A0A8D0T025, UBC core domain-containing protein in Sus scrofa

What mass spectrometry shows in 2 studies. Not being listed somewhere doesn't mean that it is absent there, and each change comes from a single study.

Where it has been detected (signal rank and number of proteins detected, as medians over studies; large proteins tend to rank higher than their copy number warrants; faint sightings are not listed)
heart; no. 650 of 1400 (1 study)
small intestine submucosa; no. 840 of 1300 (1 study)
vocal fold; no. 930 of 1600 (1 study)